# Acetaminophen added to interleukin-6 in human HepG2 hepatoma cells

HepG2 hepatoma cells were treated for 6 h with interleukin-6 (IL-6) plus acetaminophen (APAP) and compared with IL-6 alone. IL-6 drives acute-phase protein expression via STAT3; APAP is a widely used analgesic that is metabolised in liver cells partly to a reactive quinone imine.

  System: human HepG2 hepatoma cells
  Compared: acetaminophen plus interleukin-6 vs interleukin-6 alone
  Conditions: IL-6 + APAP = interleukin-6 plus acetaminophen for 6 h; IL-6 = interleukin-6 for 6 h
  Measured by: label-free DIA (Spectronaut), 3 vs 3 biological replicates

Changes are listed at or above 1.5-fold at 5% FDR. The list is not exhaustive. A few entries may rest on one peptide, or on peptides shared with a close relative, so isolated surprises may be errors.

Of 7676 proteins tested, 70 were higher and 101 lower in “IL-6 + APAP” than in “IL-6”.

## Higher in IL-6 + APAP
  GDF15, Growth/differentiation factor 15 [Q99988]: 14-fold, 3/3 agree
  MIDN, Midnolin [Q504T8]: 8.7-fold, 3/3 agree
  ENC1, Ectoderm-neural cortex protein 1 [O14682]: 8.4-fold, 3/3 agree
  JUN, Transcription factor Jun [P05412]: 6.5-fold, 3/3 agree
  SERPINE1, Plasminogen activator inhibitor 1 [P05121]: 5.6-fold, 3/3 agree
  JUNB, Transcription factor JunB [P17275]: 4.8-fold, 3/3 agree
  MIXL1, Homeobox protein MIXL1 [Q9H2W2]: 4.8-fold, 3/3 agree
  FOSL2, Fos-related antigen 2 [P15408]: 4.5-fold, 2/2 agree
  PCK1, Phosphoenolpyruvate carboxykinase, cytosolic [GTP] [P35558]: 4.4-fold, 3/3 agree
  CEMIP, Cell migration-inducing and hyaluronan-binding protein [Q8WUJ3]: 4.3-fold, 3/3 agree
  CDKN1A, Cyclin-dependent kinase inhibitor 1 [P38936]: 4.2-fold, 3/3 agree
  TUFT1, Tuftelin [Q9NNX1]: 4.2-fold, 3/3 agree
  RSRP1, Arginine/serine-rich protein 1 [Q9BUV0]: 4.2-fold, 3/3 agree
  CCN2, CCN family member 2 [P29279]: 3.9-fold, 3/3 agree
  NR0B2, Nuclear receptor subfamily 0 group B member 2 [Q15466]: 3.7-fold, 3/3 agree
  CEBPB, CCAAT/enhancer-binding protein beta [P17676]: 3.4-fold, 3/3 agree
  CDO1, Cysteine dioxygenase type 1 [Q16878]: 3.2-fold, 3/3 agree
  SLC20A1, Sodium-dependent phosphate transporter 1 [Q8WUM9]: 3.1-fold, 3/3 agree
  JUND, Transcription factor JunD [P17535]: 3-fold, 3/3 agree
  BRD2, Bromodomain-containing protein 2 [P25440]: 2.9-fold, 3/3 agree
  CSRP2, Cysteine and glycine-rich protein 2 [Q16527]: 2.7-fold, 3/3 agree
  FAM53C, Protein FAM53C [Q9NYF3]: 2.6-fold, 3/3 agree
  HMGCR, 3-hydroxy-3-methylglutaryl-coenzyme A reductase [P04035]: 2.6-fold, 3/3 agree
  CPEB4, Cytoplasmic polyadenylation element-binding protein 4 [Q17RY0]: 2.6-fold, 3/3 agree
  PNPLA2, Patatin-like phospholipase domain-containing protein 2 [Q96AD5]: 2.6-fold, 3/3 agree
  ZFP36L2, mRNA decay activator protein ZFP36L2 [P47974]: 2.6-fold, 3/3 agree
  ZFP36L1, mRNA decay activator protein ZFP36L1 [Q07352]: 2.6-fold, 3/3 agree
  MCL1, Induced myeloid leukemia cell differentiation protein Mcl-1 [Q07820]: 2.5-fold, 3/3 agree
  ZNF703, Zinc finger protein 703 [Q9H7S9]: 2.5-fold, 3/3 agree
  MAP1LC3B2/MAP1LC3B, Microtubule-associated protein 1 light chain 3 beta 2 [A6NCE7]: 2.4-fold, 3/3 agree
  CLK1, Dual specificity protein kinase CLK1 [P49759]: 2.4-fold, 3/3 agree
  SERPINI1, Neuroserpin [Q99574]: 2.4-fold, 3/3 agree
  ERN1, Serine/threonine-protein kinase/endoribonuclease IRE1 [O75460]: 2.4-fold, 3/3 agree
  RHOB, Rho-related GTP-binding protein RhoB [P62745]: 2.3-fold, 3/3 agree
  SLC9A1, Sodium/hydrogen exchanger 1 [P19634]: 2.3-fold, 3/3 agree
  SQSTM1, Sequestosome-1 [Q13501]: 2.3-fold, 3/3 agree
  BAIAP2, BAR/IMD domain-containing adapter protein 2 [Q9UQB8]: 2.3-fold, 3/3 agree
  CNNM4, Metal transporter CNNM4 [Q6P4Q7]: 2.1-fold, 3/3 agree
  SESN2, Sestrin-2 [P58004]: 2.1-fold, 3/3 agree
  ZC3H12A, Endoribonuclease ZC3H12A [Q5D1E8]: 1.9-fold, 3/3 agree
  SLC25A25, Mitochondrial adenyl nucleotide antiporter SLC25A25 [Q6KCM7]: 1.8-fold, 3/3 agree
  CCNE1, G1/S-specific cyclin-E1 [P24864]: 1.8-fold, 3/3 agree
  KBTBD8, Kelch repeat and BTB domain-containing protein 8 [Q8NFY9]: 1.7-fold, 3/3 agree
  MAFF, Transcription factor MafF [Q9ULX9]: 1.7-fold, 3/3 agree
  BPGM, Bisphosphoglycerate mutase [P07738]: 1.7-fold, 3/3 agree
  ACAP3, Arf-GAP with coiled-coil, ANK repeat and PH domain-containing protein 3 [Q96P50]: 1.7-fold, 3/3 agree
  SEMA7A, Semaphorin-7A [O75326]: 1.7-fold, 3/3 agree
  CBX4, E3 SUMO-protein ligase CBX4 [O00257]: 1.6-fold, 3/3 agree
  HELZ2, 3'-5' exoribonuclease HELZ2 [Q9BYK8]: 1.6-fold, 3/3 agree
  PCSK9, Proprotein convertase subtilisin/kexin type 9 [Q8NBP7]: 1.6-fold, 3/3 agree
  THBS1, Thrombospondin-1 [P07996]: 1.6-fold, 3/3 agree
  ALAS1, 5-aminolevulinate synthase, non-specific, mitochondrial [P13196]: 1.6-fold, 3/3 agree

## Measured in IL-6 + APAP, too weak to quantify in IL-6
  NUPR1, Nuclear protein 1 [O60356]: 3/3 replicates
  ARC, Activity-regulated cytoskeleton-associated protein [Q7LC44]: 3/3 replicates
  RRAD, GTP-binding protein RAD [P55042]: 3/3 replicates
  DUSP1, Dual specificity protein phosphatase 1 [P28562]: 3/3 replicates
  ZFP36, mRNA decay activator protein ZFP36 [P26651]: 3/3 replicates
  ATF3, Cyclic AMP-dependent transcription factor ATF-3 [P18847]: 3/3 replicates
  TP53INP2, Tumor protein p53-inducible nuclear protein 2 [Q8IXH6]: 3/3 replicates
  TRIB1, Tribbles homolog 1 [Q96RU8]: 3/3 replicates
  MXD1, Max dimerization protein 1 [Q05195]: 3/3 replicates
  ELF3, ETS-related transcription factor Elf-3 [P78545]: 3/3 replicates
  IER3, Radiation-inducible immediate-early gene IEX-1 [P46695]: 3/3 replicates
  ETV5, ETS translocation variant 5 [P41161]: 3/3 replicates
  WSB1, WD repeat and SOCS box-containing protein 1 [Q9Y6I7]: 3/3 replicates
  CSRNP1, Cysteine/serine-rich nuclear protein 1 [Q96S65]: 3/3 replicates
  FOS, Protein c-Fos [P01100]: 3/3 replicates
  GRHL1, Grainyhead-like protein 1 homolog [Q9NZI5]: 3/3 replicates
  PHLDA2, Pleckstrin homology-like domain family A member 2 [Q53GA4]: 3/3 replicates
  PPM1K, Protein phosphatase Mn(2+)-dependent 1K [Q8N3J5]: 3/3 replicates

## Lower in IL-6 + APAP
  UBD, Ubiquitin D [O15205]: 5-fold, 3/3 agree
  SH3BP5L, SH3 domain-binding protein 5-like [Q7L8J4]: 4.5-fold, 3/3 agree
  AMER1, APC membrane recruitment protein 1 [Q5JTC6]: 4.2-fold, 3/3 agree
  SYDE1, Rho GTPase-activating protein SYDE1 [Q6ZW31]: 3.8-fold, 3/3 agree
  GPAM, Glycerol-3-phosphate acyltransferase 1, mitochondrial [Q9HCL2]: 3.7-fold, 3/3 agree
  TSPYL4, Testis-specific Y-encoded-like protein 4 [Q9UJ04]: 3.7-fold, 3/3 agree
  FHIP2B, FHF complex subunit HOOK-interacting protein 2B [Q86V87]: 3.3-fold, 3/3 agree
  LGR5, Leucine-rich repeat-containing G-protein coupled receptor 5 [O75473]: 3.2-fold, 3/3 agree
  ADGRG1, Adhesion G-protein coupled receptor G1 [Q9Y653]: 3.1-fold, 2/2 agree
  SHQ1, Protein SHQ1 homolog [Q6PI26]: 3.1-fold, 3/3 agree
  LIME1, Lck-interacting transmembrane adapter 1 [Q9H400]: 3-fold, 3/3 agree
  USP18, Ubl carboxyl-terminal hydrolase 18 [Q9UMW8]: 2.6-fold, 3/3 agree
  PKN3, Serine/threonine-protein kinase N3 [Q6P5Z2]: 2.5-fold, 3/3 agree
  BMPR1A, Bone morphogenetic protein receptor type-1A [P36894]: 2.5-fold, 3/3 agree
  DSP, Desmoplakin [P15924]: 2.5-fold, 3/3 agree
  RIPK4, Receptor-interacting serine/threonine-protein kinase 4 [P57078]: 2.4-fold, 3/3 agree
  KLF13, Krueppel-like factor 13 [Q9Y2Y9]: 2.4-fold, 3/3 agree
  TGFBR2, TGF-beta receptor type-2 [P37173]: 2.3-fold, 3/3 agree
  TINAGL1, Tubulointerstitial nephritis antigen-like [Q9GZM7]: 2.3-fold, 3/3 agree
  TSTD2, Thiosulfate sulfurtransferase/rhodanese-like domain-containing protein 2 [Q5T7W7]: 2.3-fold, 3/3 agree
  SERPINA3, Alpha-1-antichymotrypsin [P01011]: 2.3-fold, 3/3 agree
  EFNA1, Ephrin-A1 [P20827]: 2.3-fold, 3/3 agree
  CEBPD, CCAAT/enhancer-binding protein delta [P49716]: 2.3-fold, 3/3 agree
  CREG1, Protein CREG1 [O75629]: 2.2-fold, 3/3 agree
  COL2A1, Collagen alpha-1(II) chain [P02458]: 2.1-fold, 3/3 agree
  SNX10, Sorting nexin-10 [Q9Y5X0]: 2.1-fold, 3/3 agree
  KLF3, Krueppel-like factor 3 [P57682]: 2.1-fold, 3/3 agree
  OTX1, Homeobox protein OTX1 [P32242]: 2.1-fold, 3/3 agree
  SINHCAF, SIN3-HDAC complex-associated factor [Q9NP50]: 2-fold, 3/3 agree
  IFNGR1, Interferon gamma receptor 1 [P15260]: 2-fold, 3/3 agree
  DUSP6, Dual specificity protein phosphatase 6 [Q16828]: 2-fold, 3/3 agree
  FLOT1, Flotillin-1 [O75955]: 2-fold, 3/3 agree
  MATN3, Matrilin-3 [O15232]: 2-fold, 3/3 agree
  NTHL1, Endonuclease III-like protein 1 [P78549]: 1.9-fold, 3/3 agree
  IL6ST, Interleukin-6 receptor subunit beta [P40189]: 1.9-fold, 3/3 agree
  SVBP, Small vasohibin-binding protein [Q8N300]: 1.9-fold, 3/3 agree
  AURKA, Aurora kinase A [O14965]: 1.9-fold, 3/3 agree
  ASPM, Abnormal spindle-like microcephaly-associated protein [Q8IZT6]: 1.9-fold, 3/3 agree
  GPBP1, Vasculin [Q86WP2]: 1.9-fold, 3/3 agree
  FLOT2, Flotillin-2 [Q14254]: 1.9-fold, 3/3 agree
  KLB, Beta-klotho [Q86Z14]: 1.8-fold, 3/3 agree
  LAMA5, Laminin subunit alpha-5 [O15230]: 1.8-fold, 3/3 agree
  PLK1, Serine/threonine-protein kinase PLK1 [P53350]: 1.8-fold, 3/3 agree
  BNIP3, BCL2/adenovirus E1B 19 kDa protein-interacting protein 3 [Q12983]: 1.8-fold, 3/3 agree
  DSC2, Desmocollin-2 [Q02487]: 1.8-fold, 3/3 agree
  NID1, Nidogen-1 [P14543]: 1.8-fold, 3/3 agree
  OAS1, 2'-5'-oligoadenylate synthase 1 [P00973]: 1.8-fold, 3/3 agree
  CARD10, Caspase recruitment domain-containing protein 10 [Q9BWT7]: 1.8-fold, 3/3 agree
  GJB1, Gap junction beta-1 protein [P08034]: 1.8-fold, 3/3 agree
  CREB3L3, Cyclic AMP-responsive element-binding protein 3-like protein 3 [Q68CJ9]: 1.8-fold, 3/3 agree
  B4GALT5, Beta-1,4-galactosyltransferase 5 [O43286]: 1.8-fold, 3/3 agree
  FADS2, Acyl-CoA 6-desaturase [O95864]: 1.8-fold, 3/3 agree
  DSG2, Desmoglein-2 [Q14126]: 1.8-fold, 3/3 agree
  UBE2C, Ubiquitin-conjugating enzyme E2 C [O00762]: 1.8-fold, 3/3 agree
  EEF2K, Eukaryotic elongation factor 2 kinase [O00418]: 1.8-fold, 3/3 agree
  CYP8B1, 7-alpha-hydroxycholest-4-en-3-one 12-alpha-hydroxylase [Q9UNU6]: 1.8-fold, 3/3 agree
  AGRN, Agrin [O00468]: 1.7-fold, 3/3 agree
  GRB7, Growth factor receptor-bound protein 7 [Q14451]: 1.7-fold, 3/3 agree
  SEMA6B, Semaphorin-6B [Q9H3T3]: 1.7-fold, 3/3 agree
  HSPG2, Basement membrane-specific heparan sulfate proteoglycan core protein [P98160]: 1.7-fold, 3/3 agree
  TTK, Dual specificity protein kinase TTK [P33981]: 1.7-fold, 3/3 agree
  USP27X, Ubiquitin carboxyl-terminal hydrolase 27 [A6NNY8]: 1.7-fold, 3/3 agree
  CHST13, Carbohydrate sulfotransferase 13 [Q8NET6]: 1.7-fold, 3/3 agree
  KIF23, Kinesin-like protein KIF23 [Q02241]: 1.7-fold, 3/3 agree
  TNRC18, Trinucleotide repeat-containing gene 18 protein [O15417]: 1.7-fold, 3/3 agree
  WEE1, Wee1-like protein kinase [P30291]: 1.7-fold, 3/3 agree
  COCH, Cochlin [O43405]: 1.7-fold, 3/3 agree
  CDC20, Cell division cycle protein 20 homolog [Q12834]: 1.7-fold, 3/3 agree
  KLHL9, Kelch-like protein 9 [Q9P2J3]: 1.7-fold, 3/3 agree
  KIF20A, Kinesin-like protein KIF20A [O95235]: 1.6-fold, 3/3 agree
  PARP14, Protein mono-ADP-ribosyltransferase PARP14 [Q460N5]: 1.6-fold, 3/3 agree
  E2F6, Transcription factor E2F6 [O75461]: 1.6-fold, 3/3 agree
  NUDT4B, Diphosphoinositol polyphosphate phosphohydrolase NUDT4B [A0A024RBG1]: 1.6-fold, 3/3 agree
  IFIH1, Interferon-induced helicase C domain-containing protein 1 [Q9BYX4]: 1.6-fold, 3/3 agree
  LAMC1, Laminin subunit gamma-1 [P11047]: 1.6-fold, 3/3 agree
  BUB1, Mitotic checkpoint serine/threonine-protein kinase BUB1 [O43683]: 1.6-fold, 3/3 agree
  STARD4, StAR-related lipid transfer protein 4 [Q96DR4]: 1.6-fold, 3/3 agree
  PHYH, Phytanoyl-CoA dioxygenase, peroxisomal [O14832]: 1.6-fold, 3/3 agree
  SYF2, Pre-mRNA-splicing factor SYF2 [O95926]: 1.6-fold, 3/3 agree
  PTP4A1, Protein tyrosine phosphatase type IVA 1 [Q93096]: 1.6-fold, 3/3 agree
  SGK3, Serine/threonine-protein kinase Sgk3 [Q96BR1]: 1.6-fold, 3/3 agree
  RACGAP1, Rac GTPase-activating protein 1 [Q9H0H5]: 1.6-fold, 3/3 agree
  ELF2, ETS-related transcription factor Elf-2 [Q15723]: 1.6-fold, 3/3 agree
  C3, Complement C3 [P01024]: 1.6-fold, 3/3 agree
  C20orf204, Uncharacterized protein C20orf204 [A0A1B0GTL2]: 1.6-fold, 2/2 agree
  CDC6, Cell division control protein 6 homolog [Q99741]: 1.6-fold, 3/3 agree
  KLHDC2, Kelch domain-containing protein 2 [Q9Y2U9]: 1.6-fold, 3/3 agree
  SNX17, Sorting nexin-17 [Q15036]: 1.6-fold, 3/3 agree
  PRR11, Proline-rich protein 11 [Q96HE9]: 1.6-fold, 3/3 agree
  UHRF1, E3 ubiquitin-protein ligase UHRF1 [Q96T88]: 1.6-fold, 3/3 agree
  SERPINA5, Plasma serine protease inhibitor [P05154]: 1.5-fold, 3/3 agree
  ECT2, Protein ECT2 [Q9H8V3]: 1.5-fold, 3/3 agree
  PBLD, Phenazine biosynthesis-like domain-containing protein [P30039]: 1.5-fold, 3/3 agree
  SLC39A4, Zinc transporter ZIP4 [Q6P5W5]: 1.5-fold, 3/3 agree
  RRN3, RNA polymerase I-specific transcription initiation factor RRN3 [Q9NYV6]: 1.5-fold, 3/3 agree
  DUSP9, Dual specificity protein phosphatase 9 [Q99956]: 1.5-fold, 3/3 agree
  CHPF2, Chondroitin sulfate glucuronyltransferase [Q9P2E5]: 1.5-fold, 3/3 agree
  KNSTRN, Small kinetochore-associated protein [Q9Y448]: 1.5-fold, 3/3 agree
  CDK4, Cyclin-dependent kinase 4 [P11802]: 1.5-fold, 3/3 agree
  USP33, Ubiquitin carboxyl-terminal hydrolase 33 [Q8TEY7]: 1.5-fold, 3/3 agree
  NPNT, Nephronectin [Q6UXI9]: 1.5-fold, 3/3 agree

Acetaminophen raised immediate-early and stress-responsive transcription factors (JUN, JUNB, FOSL2, CEBPB, ATF3) and the stress cytokine GDF15. The IL-6-induced acute-phase proteins SERPINA3 and complement C3 were lower with the drug. Much of this response is also seen with acetaminophen in the absence of IL-6.